== TGGT1_290980 (putative glycine C-acetyltransferase), Toxoplasma gondii ==

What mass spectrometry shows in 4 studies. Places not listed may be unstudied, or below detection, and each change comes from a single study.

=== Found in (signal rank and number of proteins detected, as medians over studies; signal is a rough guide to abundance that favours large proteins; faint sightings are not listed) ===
tachyzoites	rank 1400 of 4400 (3 studies, 830 to 2000)

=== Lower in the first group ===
iron depletion (deferoxamine) vs control, in Toxoplasma gondii GT1 tachyzoites purified from infected human foreskin fibroblast cultures: 3.5x (n=3)
1% oxygen vs 21% oxygen, in parasites with wild-type TgPRO, in Toxoplasma gondii tachyzoites (RH dKU80 background) complemented with TgPRO, grown in human fibroblasts and isolated: 1.6x (n=3)